trmA, tRNA/tmRNA (uracil-C(5))-methyltransferase, Escherichia coli

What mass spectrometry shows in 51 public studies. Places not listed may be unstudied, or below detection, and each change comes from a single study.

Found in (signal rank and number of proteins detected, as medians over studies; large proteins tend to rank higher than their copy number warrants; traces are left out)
  cultured cells (Escherichia coli with Escherichia virus T7) — rank 400 of 2700 (1 study)
  cultured cells (Escherichia coli with Escherichia phage hildybeyeler) — rank 900 of 2400 (1 study)
  cultured cells — rank 850 of 1900 (45 studies, middle half 670 to 1100)
  biofilm — rank 1000 of 2100 (2 studies)
  cultured cells (Escherichia coli with Eggerthella lenta) — rank 870 of 1300 (1 study)
  biofilm (Proteus mirabilis with Escherichia coli) — rank 3500 of 5300 (1 study)
  biofilm (Proteus mirabilis with Escherichia coli with Enterococcus faecalis) — rank 4000 of 5700 (1 study)

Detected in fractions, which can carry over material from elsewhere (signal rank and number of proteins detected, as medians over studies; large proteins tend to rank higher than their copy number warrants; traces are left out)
  cultured cells, OOPS interphase — rank 81 of 1100 (1 study)

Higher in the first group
  Escherichia coli clinical strain MS14387 cells | human serum vs RPMI medium, 2 h | 1.8× (n=6)
  uropathogenic Escherichia coli CFT073 cells grown in MOPS glucose minimal medium | aerobic vs anaerobic growth, wild type | 1.6× (n=3)
  Escherichia coli K-12 cells growing in LB | 90 min outgrowth vs stationary phase (0 min) | 1.7× (n=2)
  Escherichia coli K-12 MG1655 cells grown in Gutnick minimal medium and nitrogen-starved for 24 h | hfq deletion vs wild type | 1.4× (n=3)
  Escherichia coli K-12 MG1655 cultures | lon E240K suppressor vs rnpA49 parent, both at 40 C | 1.3× (n=2)
  Escherichia coli K-12 MG1655 cultures | 5x rnpA49 amplification vs rnpA49 parent, both at 30 C | 1.6× (n=2)
  Escherichia coli K-12 MG1655 cultures | 5x rnpA49 amplification vs rnpA49 parent, both at 40 C | 1.7× (n=2)

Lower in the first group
  uropathogenic Escherichia coli CFT073 cells grown in MOPS glucose minimal medium | fur deletion vs wild type, anaerobic growth | 1.5× (n=3)
  Escherichia coli K-12 DH5α cells grown in M9LB medium | early stationary phase vs exponential phase | 1.3× (n=3)
  OOPS interphase (protein-RNA adducts) from UV-cross-linked Escherichia coli cells | RNase digestion vs no RNase | 1.6× (n=4)
  soluble fraction of E. coli delta metC cells grown in minimal medium to stationary phase | Resc4 expression vs natural metC expression | 1.6× (n=3)

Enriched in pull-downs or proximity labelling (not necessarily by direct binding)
  soluble lysate of Escherichia coli on Ni-NTA columns | Resc4 pull-down vs column without bait | quantified only in Resc4 bait (n=2)